## Mus musculus MAPK-interacting and spindle-stabilizing protein-like (Mapk1ip1l)

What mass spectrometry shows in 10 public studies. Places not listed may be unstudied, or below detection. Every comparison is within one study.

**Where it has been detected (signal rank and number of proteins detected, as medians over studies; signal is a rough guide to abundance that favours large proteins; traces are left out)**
pancreatic cancer cells [rank 2200 of 7100 (1 study)]
MutuDC cells [rank 2600 of 6400 (1 study)]
NIH-3T3 cells [rank 2500 of 5700 (1 study)]

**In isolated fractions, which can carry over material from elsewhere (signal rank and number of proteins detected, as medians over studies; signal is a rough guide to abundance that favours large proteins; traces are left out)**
brain, peptide fraction (molecular weight cut-off filtrate) [rank 78 of 630 (1 study)]
pancreas, peptide fraction (molecular weight cut-off filtrate) [rank 140 of 510 (1 study)]

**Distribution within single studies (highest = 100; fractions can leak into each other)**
fractions of neural stem cells: cytosol 100, whole 36, nucleus 6

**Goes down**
postnatal day 5 vs day 2, in oocytes isolated from mouse ovaries: 4.6x (n=6)
24 h 2D culture of primary hepatocytes vs whole liver, in primary hepatocytes isolated from liver of adult male C57BL/6NTac mice and 2D-cultured vs liver of adult male C57BL/6NTac mice: quantified only in Liver (n=8)

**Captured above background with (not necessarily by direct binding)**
APEX2 labeling vs APEX2-negative control, in streptavidin pull-downs from medial forebrain bundle of adult mice with APEX2 expressed in dopaminergic neurons: quantified only in MFB APEX2 (n=4)
APEX2 labeling vs APEX2-negative control, in streptavidin pull-downs from striatum of adult mice with APEX2 expressed in dopaminergic neurons: quantified only in Str APEX2 (n=4)
Anxa1-Cre APEX2 pull-down vs Cre-negative control, Lrrk2 G2019S vehicle, in streptavidin pull-downs of APEX2-biotinylated proteins from the striatum of adult mice with Anxa1-Cre-targeted dopamine axons: quantified only in G2019S vehicle (n=3)
Anxa1-Cre APEX2 pull-down vs Cre-negative control, Lrrk2 G2019S vehicle, in streptavidin pull-downs of APEX2-biotinylated proteins from the substantia nigra pars compacta of adult mice with Anxa1-Cre-targeted dopamine neurons: quantified only in G2019S vehicle (n=3)

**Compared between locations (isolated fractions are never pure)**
nucleus vs whole cell input, in mouse neural stem cells: 5.7x lower (n=4)
nucleus vs cytosol, in mouse neural stem cells: 12x lower (n=4)

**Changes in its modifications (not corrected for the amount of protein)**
S2 phosphorylation (Q8BH93): Ybx1 shRNA knockdown vs non-targeting shRNA, in mouse Ba/F3 pro-B cells expressing JAK2 V617F: quantified only in Ybx1 knockdown (n=4)